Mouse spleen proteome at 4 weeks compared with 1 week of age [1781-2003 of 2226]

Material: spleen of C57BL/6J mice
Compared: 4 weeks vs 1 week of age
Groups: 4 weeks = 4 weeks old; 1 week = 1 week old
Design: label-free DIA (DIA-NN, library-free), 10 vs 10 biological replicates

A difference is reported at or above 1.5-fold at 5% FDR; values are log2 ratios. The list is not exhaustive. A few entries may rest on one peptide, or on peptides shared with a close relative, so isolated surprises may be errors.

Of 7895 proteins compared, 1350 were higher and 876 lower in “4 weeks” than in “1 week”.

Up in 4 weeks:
gene	protein_id	protein	log2_fold_change
Traf5	P70191	TNF receptor-associated factor 5	+0.8
Aldh4a1	Q8CHT0	Delta-1-pyrroline-5-carboxylate dehydrogenase, mitochondrial	+0.8
Rgs19	Q9CX84	Regulator of G-protein signaling 19	+0.8
Isoc2a	P85094	Isochorismatase domain-containing protein 2A	+0.8
Capn7	Q9R1S8	Calpain-7	+0.8
Dlg2	Q91XM9	Disks large homolog 2	+0.8
Xpc	P51612	DNA repair protein complementing XP-C cells homolog	+0.8
Rptn	P97347	Repetin	+0.8
Trappc14	Q3UTZ3	Trafficking protein particle complex subunit 14	+0.8
Pde5a	Q8CG03	cGMP-specific 3',5'-cyclic phosphodiesterase	+0.8
Col6a4	A2AX52	Collagen alpha-4(VI) chain	+0.8
Hdgfl3	Q9JMG7	Hepatoma-derived growth factor-related protein 3	+0.8
Nek7	Q9ES74	Serine/threonine-protein kinase Nek7	+0.8
Gp1ba	O35930	Platelet glycoprotein Ib alpha chain	+0.8
Mppe1	Q80XL7	Metallophosphoesterase 1	+0.8
Myo1c	Q9WTI7	Unconventional myosin-Ic	+0.8
Mef2d	Q63943	Myocyte-specific enhancer factor 2D	+0.8
Pmfbp1	Q9WVQ0	Polyamine-modulated factor 1-binding protein 1	+0.8
Ywhaz	P63101	14-3-3 protein zeta/delta	+0.8
Stat6	P52633	Signal transducer and transcription activator 6	+0.8
Pals2	Q9JLB0	Protein PALS2	+0.8
Kalrn	A2CG49	Kalirin	+0.8
Alox12	P39655	Polyunsaturated fatty acid lipoxygenase ALOX12	+0.8
Ehd3	Q9QXY6	EH domain-containing protein 3	+0.8
Tmed8	Q3UHI4	Protein TMED8	+0.8
Fhod1	Q6P9Q4	FH1/FH2 domain-containing protein 1	+0.8
Vipas39	Q8BGQ1	Spermatogenesis-defective protein 39 homolog	+0.8
Lypla2	Q9WTL7	Acyl-protein thioesterase 2	+0.8
Adss1	P28650	Adenylosuccinate synthetase isozyme 1	+0.8
Cadm1	Q8R5M8	Cell adhesion molecule 1	+0.8
Nudt14	Q9D142	Uridine diphosphate glucose pyrophosphatase NUDT14	+0.8
Mroh5	A0A571BEG0	Maestro heat-like repeat family member 5	+0.8
Dcn	P28654	Decorin	+0.8
Adh6a	E9Q5Z6	Alcohol dehydrogenase 6A (class V)	+0.8
Timp3	P39876	Metalloproteinase inhibitor 3	+0.8
Snx8	Q8CFD4	Sorting nexin-8	+0.8
Hpcal1	P62748	Hippocalcin-like protein 1	+0.8
Arl8a	Q8VEH3	ADP-ribosylation factor-like protein 8A	+0.8
Pdia4	P08003	Protein disulfide-isomerase A4	+0.8
Tmem168	Q91VX9	Transmembrane protein 168	+0.8
C1s1	Q8CG14	Complement C1s-1 subcomponent	+0.8
Zfy2	P20662	Zinc finger Y-chromosomal protein 2	+0.8
Itpr2	Q9Z329	Inositol 1,4,5-trisphosphate-gated calcium channel ITPR2	+0.8
Ostf1	Q62422	Osteoclast-stimulating factor 1	+0.8
Alpl	P09242	Alkaline phosphatase, tissue-nonspecific isozyme	+0.8
Ppp2r5b	Q6PD28	Serine/threonine-protein phosphatase 2A 56 kDa regulatory subunit beta isoform	+0.8
Fndc3a	Q8BX90	Fibronectin type-III domain-containing protein 3A	+0.8
C1qb	P14106	Complement C1q subcomponent subunit B	+0.8
Scpep1	Q920A5	Retinoid-inducible serine carboxypeptidase	+0.8
Hsdl1	Q8BTX9	Inactive hydroxysteroid dehydrogenase-like protein 1	+0.8
Arhgef9	Q3UTH8	Rho guanine nucleotide exchange factor 9	+0.8
Uba7	Q9DBK7	Ubiquitin-like modifier-activating enzyme 7	+0.8
Kctd12	Q6WVG3	BTB/POZ domain-containing protein KCTD12	+0.8
Prxl2b	Q9DB60	Prostamide/prostaglandin F synthase	+0.8
Mansc1	Q9CR33	MANSC domain-containing protein 1	+0.8
Cstb	Q62426	Cystatin-B	+0.8
Mpig6b	D7PDD4	Megakaryocyte and platelet inhibitory receptor G6b	+0.8
Bpnt1	Q9Z0S1	3'(2'),5'-bisphosphate nucleotidase 1	+0.8
Impa1	O55023	Inositol monophosphatase 1	+0.8
Gucy1a2	F8VQK3	Guanylate cyclase	+0.8
Capza2	P47754	F-actin-capping protein subunit alpha-2	+0.8
Inppl1	Q6P549	Phosphatidylinositol 3,4,5-trisphosphate 5-phosphatase 2	+0.8
Gbe1	Q9D6Y9	1,4-alpha-glucan-branching enzyme	+0.8
Egfr	Q01279	Epidermal growth factor receptor	+0.8
Coro7	Q9D2V7	Coronin-7	+0.8
Cyb5b	Q9CQX2	Cytochrome b5 type B	+0.8
Arhgef1	Q61210	Rho guanine nucleotide exchange factor 1	+0.8
Pik3cg	Q9JHG7	Phosphatidylinositol 4,5-bisphosphate 3-kinase catalytic subunit gamma isoform	+0.8
Trabd	Q99JY4	TraB domain-containing protein	+0.8
Serpinc1	P32261	Antithrombin-III	+0.8
Hp1bp3	Q3TEA8	Heterochromatin protein 1-binding protein 3	+0.8
Fgf1	P61148	Fibroblast growth factor 1	+0.8
Spi1	P17433	Transcription factor PU.1	+0.8
Ecm1	Q61508	Extracellular matrix protein 1	+0.8
Grb2	Q60631	Growth factor receptor-bound protein 2	+0.8
Siglec12	Q91Y57	Sialic acid-binding Ig-like lectin 12	+0.8
mt-Nd3	P03899	NADH-ubiquinone oxidoreductase chain 3	+0.8
Foxp1	P58462	Forkhead box protein P1	+0.8
Gp5	O08742	Platelet glycoprotein V	+0.8
Pkm	P52480	Pyruvate kinase PKM	+0.8
Gdpgp1	Q3TLS3	GDP-D-glucose phosphorylase 1	+0.8
Gp1bb	P56400	Platelet glycoprotein Ib beta chain	+0.8
Snx9	Q91VH2	Sorting nexin-9	+0.8
Ahnak	E9Q616	AHNAK nucleoprotein (desmoyokin)	+0.8
Myadm	O35682	Myeloid-associated differentiation marker	+0.8
Add3	Q9QYB5	Gamma-adducin	+0.8
Parp4	E9PYK3	Protein mono-ADP-ribosyltransferase PARP4	+0.8
Ctdnep1	Q3TP92	CTD nuclear envelope phosphatase 1	+0.8
Grik2	P39087	Glutamate receptor ionotropic, kainate 2	+0.8
Actb	P60710	Actin, cytoplasmic 1	+0.8
Gas6	Q61592	Growth arrest-specific protein 6	+0.8
Map1b	P14873	Microtubule-associated protein 1B	+0.8
Mmp9	P41245	Matrix metalloproteinase-9	+0.8
Relb	Q04863	Transcription factor RelB	+0.8
Tbxas1	P36423	Thromboxane-A synthase	+0.8
Ubxn6	Q99PL6	UBX domain-containing protein 6	+0.8
Map3k3	Q61084	Mitogen-activated protein kinase kinase kinase 3	+0.8
Ctsc	P97821	Dipeptidyl peptidase 1	+0.8
Tmem258	P61166	Dolichyl-diphosphooligosaccharide--protein glycosyltransferase subunit TMEM258	+0.8
Tmem192	Q9CXT7	Transmembrane protein 192	+0.8
Cd84	Q18PI6	SLAM family member 5	+0.8
Nlrx1	Q3TL44	NLR family member X1	+0.8
Tfpt	Q3U1J1	TCF3 fusion partner homolog	+0.8
Agpat3	Q9D517	1-acyl-sn-glycerol-3-phosphate acyltransferase gamma	+0.8
Gltp	Q9JL62	Glycolipid transfer protein	+0.8
Git2	Q9JLQ2	ARF GTPase-activating protein GIT2	+0.8
Zc2hc1a	Q8BJH1	Zinc finger C2HC domain-containing protein 1A	+0.8
Synpo2	Q91YE8	Synaptopodin-2	+0.8
Rufy1	Q8BIJ7	RUN and FYVE domain-containing protein 1	+0.8
Rac1	P63001	Ras-related C3 botulinum toxin substrate 1	+0.8
Ccdc134	Q8C7V8	Coiled-coil domain-containing protein 134	+0.8
Rabep1	O35551	Rab GTPase-binding effector protein 1	+0.8
Brk1	Q91VR8	Protein BRICK1	+0.8
Fam107b	Q3TGF2	Protein FAM107B	+0.8
Elf1	Q60775	ETS-related transcription factor Elf-1	+0.8
Cd8b	P10300	T-cell surface glycoprotein CD8 beta chain	+0.8
Lactb	Q9EP89	Serine beta-lactamase-like protein LACTB, mitochondrial	+0.8
Akr1c13	Q8VC28	Aldo-keto reductase family 1 member C13	+0.8
Nipsnap1	O55125	Protein NipSnap homolog 1	+0.8
Pag1	Q3U1F9	Phosphoprotein associated with glycosphingolipid-enriched microdomains 1	+0.8
Tmub1	Q9JMG3	Transmembrane and ubiquitin-like domain-containing protein 1	+0.8
Ltbp1	Q8CG19	Latent-transforming growth factor beta-binding protein 1	+0.8
Cfb	P04186	Complement factor B	+0.8
Des	P31001	Desmin	+0.8
Akr1b10	G5E895	Aldo-keto reductase family 1, member B10 (aldose reductase)	+0.8
Rgs18	Q99PG4	Regulator of G-protein signaling 18	+0.8
Cpq	Q9WVJ3	Carboxypeptidase Q	+0.8
Acot9	Q9R0X4	Acyl-coenzyme A thioesterase 9, mitochondrial	+0.8
Cd209b	Q8CJ91	CD209 antigen-like protein B	+0.8
Ift22	Q9DAI2	Intraflagellar transport protein 22 homolog	+0.8
Smug1	Q6P5C5	Single-strand selective monofunctional uracil DNA glycosylase	+0.8
Abr	Q5SSL4	Active breakpoint cluster region-related protein	+0.8
Slc2a3	P32037	Solute carrier family 2, facilitated glucose transporter member 3	+0.8
Tmem201	A2A8U2	Transmembrane protein 201	+0.8
Srd5a3	Q9WUP4	Polyprenal reductase	+0.7
Fdxr	Q61578	NADPH:adrenodoxin oxidoreductase, mitochondrial	+0.7
Tor4a	Q8BH02	Torsin-4A	+0.7
Capzb	P47757	F-actin-capping protein subunit beta	+0.7
Nudt16	Q6P3D0	U8 snoRNA-decapping enzyme	+0.7
Mvk	Q9R008	Mevalonate kinase	+0.7
Iah1	Q9DB29	Isoamyl acetate-hydrolyzing esterase 1 homolog	+0.7
Gstt2	Q61133	Glutathione S-transferase theta-2	+0.7
Gstm1	P10649	Glutathione S-transferase Mu 1	+0.7
Spg21	Q9CQC8	Maspardin	+0.7
Csrp1	P97315	Cysteine and glycine-rich protein 1	+0.7
Epx	P49290	Eosinophil peroxidase	+0.7
Mtm1	Q9Z2C5	Myotubularin	+0.7
Cdc42	P60766	Cell division control protein 42 homolog	+0.7
Vmn2r86	G5E8Y4	Vomeronasal 2, receptor 86	+0.7
Bltp3b	A2RSJ4	Bridge-like lipid transfer protein family member 3B	+0.7
Ugt2b1	Q8R084	UDP-glucuronosyltransferase	+0.7
Gpx1	P11352	Glutathione peroxidase 1	+0.7
Padi3	Q9Z184	Protein-arginine deiminase type-3	+0.7
Dram2	Q9CR48	DNA damage-regulated autophagy modulator protein 2	+0.7
Abracl	Q4KML4	Costars family protein ABRACL	+0.7
Selenoo	Q9DBC0	Protein adenylyltransferase SelO, mitochondrial	+0.7
Cyp39a1	Q9JKJ9	24-hydroxycholesterol 7-alpha-hydroxylase	+0.7
Pik3c2a	Q61194	Phosphatidylinositol 4-phosphate 3-kinase C2 domain-containing subunit alpha	+0.7
Hdac10	Q6P3E7	Polyamine deacetylase HDAC10	+0.7
Epb41l2	O70318	Band 4.1-like protein 2	+0.7
Mvb12a	Q78HU3	Multivesicular body subunit 12A	+0.7
Bst2	Q8R2Q8	Bone marrow stromal antigen 2	+0.7
Parvg	Q9ERD8	Gamma-parvin	+0.7
Crtc2	Q3U182	CREB-regulated transcription coactivator 2	+0.7
Tcirg1	Q9JHF5	V-type proton ATPase subunit a	+0.7
Mxra7	Q9CZH7	Matrix-remodeling-associated protein 7	+0.7
Rap1b	Q99JI6	Ras-related protein Rap-1b	+0.7
Hspb1	P14602	Heat shock protein beta-1	+0.7
Ptgs1	P22437	Prostaglandin G/H synthase 1	+0.7
Vps33b	P59016	Vacuolar protein sorting-associated protein 33B	+0.7
Mmrn1	B2RPV6	Multimerin-1	+0.7
Siglec5	Q920G3	Sialic acid-binding Ig-like lectin 5	+0.7
Sdr39u1	Q5M8N4	Epimerase family protein SDR39U1	+0.7
Lpcat2	Q8BYI6	Lysophosphatidylcholine acyltransferase 2	+0.7
Lrch1	P62046	Leucine-rich repeat and calponin homology domain-containing protein 1	+0.7
Sema4d	O09126	Semaphorin-4D	+0.7
Sike1	Q9CPR7	Suppressor of IKBKE 1	+0.7
Arf2	Q8BSL7	ADP-ribosylation factor 2	+0.7
Mtpn	P62774	Myotrophin	+0.7
Ubash3b	Q8BGG7	Ubiquitin-associated and SH3 domain-containing protein B	+0.7
Pygb	Q8CI94	Glycogen phosphorylase, brain form	+0.7
Tpm3-rs7	D3Z2H9	Tropomyosin 3, related sequence 7	+0.7
Pf4	Q9Z126	Platelet factor 4	+0.7
Prdx5	P99029	Peroxiredoxin-5, mitochondrial	+0.7
Slc15a4	Q91W98	Solute carrier family 15 member 4	+0.7
Cd55	Q61475	Complement decay-accelerating factor, GPI-anchored	+0.7
Sft2d1	Q5SSN7	Vesicle transport protein SFT2A	+0.7
Sla	Q60898	Src-like-adapter	+0.7
Rhog	P84096	Rho-related GTP-binding protein RhoG	+0.7
Fyb1	O35601	FYN-binding protein 1	+0.7
Rapgef1	Q3UHC1	Rap guanine nucleotide exchange factor (GEF) 1	+0.7
Cavin2	Q63918	Caveolae-associated protein 2	+0.7
Ncf2	O70145	Neutrophil cytosol factor 2	+0.7
Sgsh	Q9EQ08	Heparan N-sulfatase	+0.7
Acap2	Q6ZQK5	Arf-GAP with coiled-coil, ANK repeat and PH domain-containing protein 2	+0.7
Prkacb	P68181	cAMP-dependent protein kinase catalytic subunit beta	+0.7
Rap2a	Q80ZJ1	Ras-related protein Rap-2a	+0.7
Avl9	Q80U56	Late secretory pathway protein AVL9 homolog	+0.7
S100a11	P50543	Protein S100-A11	+0.7
Mtmr1	Q9Z2C4	Phosphatidylinositol-3-phosphate phosphatase MTMR1	+0.7
Ehd4	Q9EQP2	EH domain-containing protein 4	+0.7
Rufy3	Q9D394	Protein RUFY3	+0.7
Foxj2	Q9ES18	Forkhead box protein J2	+0.7
L3mbtl3	Q8BLB7	Lethal(3)malignant brain tumor-like protein 3	+0.7
Cmbl	Q8R1G2	Carboxymethylenebutenolidase homolog	+0.7
Dlgap4	B1AZP2	Disks large-associated protein 4	+0.7
Ppcs	Q8VDG5	Phosphopantothenate--cysteine ligase	+0.7
Trim21	Q62191	E3 ubiquitin-protein ligase TRIM21	+0.7
Gns	Q8BFR4	N-acetylglucosamine-6-sulfatase	+0.7
Glyr1	Q922P9	Cytokine-like nuclear factor N-PAC	+0.7
H2-T23	P06339	H-2 class I histocompatibility antigen, D-37 alpha chain	+0.7
Pla2g7	Q60963	Platelet-activating factor acetylhydrolase	+0.7
Sh3bp1	P55194	SH3 domain-binding protein 1	+0.7
Dok2	O70469	Docking protein 2	+0.7
Irak3	Q8K4B2	Interleukin-1 receptor-associated kinase 3	+0.7
Hs1bp3	Q3TC93	HCLS1-binding protein 3	+0.7
Spr	Q64105	Sepiapterin reductase	+0.7
Dusp3	Q9D7X3	Dual specificity protein phosphatase 3	+0.7
Nipsnap3b	Q9CQE1	Protein NipSnap homolog 3B	+0.7

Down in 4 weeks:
id	accession	name	log2_fold_change
Tubb5	P99024	Tubulin beta-5 chain	-0.6
Med19	Q8C1S0	Mediator of RNA polymerase II transcription subunit 19	-0.6
Q80WR5	Q80WR5	UPF0688 protein C1orf174 homolog	-0.6
Tmx2	Q9D710	Thioredoxin-related transmembrane protein 2	-0.6